Title: Aspartate aminotransferase, mitochondrial (GOT2), Sus scrofa

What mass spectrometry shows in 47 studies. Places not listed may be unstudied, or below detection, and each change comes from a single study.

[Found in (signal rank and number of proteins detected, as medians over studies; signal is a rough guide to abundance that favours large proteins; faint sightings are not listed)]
* retina; rank 10 of 610 (3 studies, 6 to 13)
* left atrium; rank 39 of 5200 (1 study)
* cerebral cortex; rank 37 of 4600 (1 study)
* right ventricle; rank 40 of 5000 (1 study)
* right atrium; rank 44 of 5200 (1 study)
* heart left ventricle; rank 31 of 2400 (2 studies, 24 to 38)
* left ventricle; rank 45 of 5000 (1 study)
* caudate nucleus; rank 47 of 5100 (1 study)
* heart; rank 34 of 1700 (3 studies, 22 to 42)
* kidney; rank 48 of 3300 (1 study)
* IPEC-J2 cells (Sus scrofa with Salmonella enterica); rank 45 of 2100 (1 study)
* liver; rank 69 of 3700 (2 studies, 37 to 100)
* IPEC-J2 cells; rank 52 of 2000 (1 study)
* longissimus dorsi muscle; rank 84 of 5100 (1 study)
* pancreatic ductal organoids; rank 130 of 8300 (1 study)
* adenohypophysis; rank 82 of 2600 (1 study)
* liver; rank 64 of 1500 (1 study)
* heart; rank 70 of 1400 (1 study)
* skeletal muscle (thigh); rank 83 of 1700 (1 study)
* anterior pituitary cells; rank 170 of 6400 (1 study)
* skeletal muscle (upper arm); rank 85 of 1600 (1 study)
* skeletal muscle; rank 90 of 1800 (4 studies, 62 to 120)
* glomerulus; rank 95 of 1400 (1 study)
* vocal fold; rank 100 of 1600 (1 study)
* artery; rank 120 of 2100 (1 study)
* triceps brachii muscle; rank 91 of 950 (1 study)
* biceps femoris muscle; rank 91 of 910 (1 study)
* pancreas; rank 270 of 6500 (2 studies, 200 to 340)
* peripheral blood mononuclear cells; rank 190 of 2800 (1 study)
* lung; rank 240 of 4600 (1 study)
* cerebral cortex; rank 24 of 44 (1 study)
* endometrium; rank 310 of 5100 (1 study)
* duodenum; rank 260 of 3500 (1 study)
* lung; rank 290 of 4200 (2 studies, 260 to 320)
* granulosa cells; rank 270 of 3700 (2 studies, 180 to 360)
* ileum; rank 270 of 3300 (1 study)
* stomach pylorus; rank 270 of 3000 (1 study)
* sperm; rank 200 of 1700 (1 study)
* jejunum; rank 190 of 1300 (1 study)
* fermented sausage (Sus scrofa with Lactococcus lactis); rank 230 of 1900 (1 study)
* lung lower lobe; rank 310 of 3200 (1 study)
* lung upper lobe; rank 300 of 2900 (1 study)
* airway leukocytes; rank 270 of 2400 (1 study)
* jejunum (Sus scrofa domesticus with Porcine epidemic diarrhea virus); rank 200 of 1300 (1 study)
* bladder urothelium; rank 120 of 490 (1 study)
* sperm; rank 260 of 1800 (1 study)
* jejunum; rank 400 of 3500 (1 study)
* muscle satellite cells; rank 380 of 2700 (1 study)
* skeletal muscle; rank 220 of 780 (1 study)
* cecum; rank 490 of 3500 (1 study)
* stomach fundus; rank 450 of 2400 (1 study)
* small intestine submucosa; rank 350 of 1300 (1 study)
* distal colon; rank 560 of 3200 (1 study)
* breast; rank 660 of 2200 (1 study)
* oocytes; rank 600 of 1700 (1 study)
* proximal colon; rank 1500 of 3500 (1 study)

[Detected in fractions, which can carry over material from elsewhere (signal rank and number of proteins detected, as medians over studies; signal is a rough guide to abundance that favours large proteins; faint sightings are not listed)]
* artery, decellularized extracellular matrix; rank 130 of 2400 (1 study)
* small intestine, decellularized extracellular matrix; rank 110 of 730 (1 study)
* stomach, extracellular matrix; rank 110 of 560 (1 study)
* liver, cytosol; rank 200 of 1300 (1 study)
* liver, microsomes; rank 220 of 1600 (1 study)
* kidney, cytosol; rank 220 of 1600 (1 study)
* liver, microsomes; rank 400 of 1800 (1 study)
* gastric parietal cells, stimulation-associated vesicles; rank 630 of 2400 (1 study)

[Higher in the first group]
* 6 months vs 0 months old, large-body Lijiang pigs [longissimus dorsi muscle of large-body Lijiang pigs]: 1.6× (n=3)
* adult pig vs piglet source tissue [decellularized stomach extracellular matrix from pigs]: 4.3× (n=3)

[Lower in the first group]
* DMD exon 52 deletion vs wild type, younger than 1 week [skeletal muscle of domestic pigs]: 2× (n=4)
* Duchenne muscular dystrophy model (DMD exon 52 deletion) vs wild type [skeletal muscle (tibialis cranialis) of 3.5-month-old pigs]: 2.6× (n=3)